## Proteins co-purifying with GFP-tagged ORC2 from Drosophila melanogaster embryos, compared with untagged Oregon R embryos

The origin recognition complex (ORC) binds chromatin at many sites and loads the MCM2–7 helicase, marking where DNA replication can begin. In these flies, GFP was inserted at the endogenous ORC2 gene by CRISPR. Extracts of 18–24 h embryos were treated with a nuclease and passed over GFP-Trap beads. Wild-type Oregon R embryos, which carry no GFP, went through the same procedure to show what binds the beads nonspecifically.

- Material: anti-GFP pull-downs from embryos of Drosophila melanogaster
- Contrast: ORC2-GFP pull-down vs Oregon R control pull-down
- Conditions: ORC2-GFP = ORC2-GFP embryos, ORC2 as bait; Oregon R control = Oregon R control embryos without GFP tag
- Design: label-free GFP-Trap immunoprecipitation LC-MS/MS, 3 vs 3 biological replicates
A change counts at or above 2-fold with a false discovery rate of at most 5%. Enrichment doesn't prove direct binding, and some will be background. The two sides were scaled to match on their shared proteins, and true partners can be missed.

Of 700 proteins compared, 29 were enriched.

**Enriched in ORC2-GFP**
- His3.3A, Histone H3.3A	63×, 3/3 agree
- His4r, Histone H4	37×, 3/3 agree
- His2A, Histone H2A	29×, 3/3 agree
- His3, Histone H3	28×, 3/3 agree
- His2B, Histone H2B	21×, 3/3 agree
- Su(var)205, Heterochromatin protein 1	19×, 3/3 agree

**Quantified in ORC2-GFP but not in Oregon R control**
- Orc2, Origin recognition complex subunit 2	3/3 replicates
- Orc3, Origin recognition complex subunit 3	3/3 replicates
- Orc6, Origin recognition complex subunit 6	3/3 replicates
- Orc5, Origin recognition complex subunit 5	3/3 replicates
- Orc4, Origin recognition complex subunit 4	3/3 replicates
- Orc1, Origin recognition complex subunit 1	3/3 replicates
- BRWD3, BRWD3	3/3 replicates
- baf, Barrier to autointegration factor, isoform B	3/3 replicates
- CkIIbeta, Casein kinase II beta subunit, isoform C	3/3 replicates
- indra, Zinc finger protein indra	3/3 replicates
- Cul4, Cullin 4, isoform A	3/3 replicates
- Ndf, Cytokine-like nuclear factor N-PAC	3/3 replicates
- AP-2sigma, AP complex subunit sigma	3/3 replicates
- jigr1, Jing interacting gene regulatory 1, isoform A	3/3 replicates
- LBR, Lamin-B receptor	3/3 replicates
- Mgtor, Nucleoprotein TPR	3/3 replicates
- Parp, Poly [ADP-ribose] polymerase	3/3 replicates
- Ibf1, Insulator binding factor 1, isoform B	3/3 replicates
- row, Relative of woc, isoform C	3/3 replicates
- bsd, non-specific serine/threonine protein kinase	3/3 replicates
- Nup43, Nucleoporin 43kD	3/3 replicates
- Polr2A, DNA-directed RNA polymerase II subunit RPB1	3/3 replicates
- sle, Protein slender lobes	3/3 replicates

Orc1 through Orc6 were detected only in the tagged pull-downs, so the bait brings down the whole complex. Core histones and heterochromatin protein 1 are strongly enriched, which fits chromatin fragments carried along with bound ORC despite the nuclease step. The control strain differs from the tagged line in genetic background as well as in lacking the bait.